CYP4V2 (Cytochrome P450 4V2), Homo sapiens

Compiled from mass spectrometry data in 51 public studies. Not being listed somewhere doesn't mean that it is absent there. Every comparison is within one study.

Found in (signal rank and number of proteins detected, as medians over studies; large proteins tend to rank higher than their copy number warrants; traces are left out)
hepatocytes — #1600 of 3800 (6 studies, 1400 to 1700)
hepatocyte spheroids — #1900 of 3700 (1 study)
liver — #2300 of 4800 (16 studies, middle half 1700 to 2800)
primary hepatocytes — #2500 of 5400 (2 studies, 1500 to 3400)
adrenal gland — #2900 of 6900 (2 studies, 1700 to 4000)
kidney tubules — #2800 of 5000 (1 study)
OVCAR-3 cells — #4000 of 7300 (1 study)
CD4+ T cells — #4200 of 7700 (1 study)
OV231 cells — #4300 of 7200 (1 study)
soleus muscle — #3900 of 5800 (1 study)
LNCaP cells — #4900 of 8800 (1 study)
pancreas — #4200 of 6200 (1 study)
pancreatic islets — #4500 of 6900 (1 study)
HFFF-TERT fibroblasts (Homo sapiens with human cytomegalovirus) — #4700 of 7300 (1 study)
iPSC-derived macrophages — #5900 of 9100 (1 study)
NCI-H660 cells — #6200 of 9500 (1 study)
LS180 cells — #7100 of 11000 (1 study)
MDA-MB-468 cells — #7400 of 11000 (1 study)

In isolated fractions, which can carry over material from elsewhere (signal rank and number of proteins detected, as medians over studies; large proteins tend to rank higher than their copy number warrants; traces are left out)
retinal pigment epithelium, mitochondria-enriched fraction — #360 of 4100 (1 study)
liver, microsomes — #1100 of 3800 (1 study)

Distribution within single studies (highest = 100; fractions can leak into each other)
hepatocytes 100, Kupffer cells 6
COG-LL-317 cells 100, CCRF-HSB-2 cells 97, TALL-104 cells 85, COG-LL-332h cells 64, down to COG-LL-394h cells 7

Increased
6 Gy irradiation (48 h) vs untreated, in PBRM1 knockout cells, in human 1BR3-hTERT immortalized fibroblasts: 2.1× (n=2)
TGS1 knockdown vs control shRNA, in human acute myeloid leukaemia cells: quantified only in TGS1 knockdown (n=3)
day 7 of neuronal induction vs undifferentiated iPSCs, in human iPSC-derived cells carrying doxycycline-inducible NGN2, cultured feeder-free: quantified only in Day 7 neurons (n=3)
day 14 of neuronal induction vs undifferentiated iPSCs, in human iPSC-derived cells carrying doxycycline-inducible NGN2, cultured feeder-free: quantified only in Day 14 neurons (n=3)
hepatocellular carcinoma vs intrahepatic cholangiocarcinoma on normal liver, in fresh-frozen tumour tissue from patients with liver or bile duct cancers: 7.4× (n=6)
compound T (48 h) vs DMSO, in human LNCaP cells: 2.1× (n=3)
palbociclib (7 days) vs DMSO, in serum-containing medium, in human MDA-MB-231 breast cancer cells: 1.6× (n=2)
palbociclib (7 days) vs DMSO, serum-free medium for the last 24 h, in human MDA-MB-231 breast cancer cells: 1.6× (n=3)
10 µM TBBPA vs DMSO (8 days), in in vitro differentiated human SGBS adipocytes: 1.6× (n=4)
differentiation for 10 days vs undifferentiated, wild type, in human SH-SY5Y neuroblastoma cells: 1.9× (n=3)
EZH2 inhibitor vs DMSO, in human SU-DHL-6 diffuse large B cell lymphoma cells: 2.5× (n=4)
DOT1L inhibitor plus EZH2 inhibitor vs DMSO, in human SU-DHL-6 diffuse large B cell lymphoma cells: 2× (n=4)

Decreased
iPSC 201B7 vs parental dermal fibroblasts, in human induced pluripotent stem cells 201B7 vs human dermal fibroblasts HDF1388 in culture: quantified only in Fibroblasts (n=3)
CDS2 knockout vs control sgRNA, in human K562 leukemia cells: 8.5× (n=4)
hepatocellular carcinoma tumor vs adjacent non-tumor tissue, in liver tissue from patients with hepatocellular carcinoma: 3.5× (n=124)
lymphocyte-rich hepatocellular carcinoma vs adjacent normal tissue, in formalin-fixed paraffin-embedded liver tissue from patients with hepatocellular carcinoma: 1.8× (n=13)
hepatocellular carcinoma tumor vs adjacent non-tumorous liver, in immune cell-depleted cell pellets (tumor, hepatocyte and stromal cells) from liver tissue of patients with hepatocellular carcinoma: 9.1× (n=29)
squamous cell carcinoma vs adenocarcinoma, in early-stage non-small cell lung cancer tumours: 1.3× (n=32)
JNJ-64619178 plus indisulam (96 h) vs DMSO, in human PSN1 pancreatic cancer cells: 4.9× (n=8)
12 h after enzymatic dissociation vs undissociated monolayer, in human induced pluripotent stem cell-derived retinal pigment epithelium monolayers: 1.6× (n=3)
48 h after enzymatic dissociation vs undissociated monolayer, in human induced pluripotent stem cell-derived retinal pigment epithelium monolayers: 2.3× (n=3)
reconditioning with whole blood vs decellularized, in tissue-engineered human veins: 1.6× (n=15)

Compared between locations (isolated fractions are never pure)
hepatic stellate cells vs hepatocytes, in Homo sapiens: quantified only in Hepatocytes (n=3)
liver sinusoidal endothelial cells vs hepatocytes, in Homo sapiens: quantified only in Hepatocytes (n=3)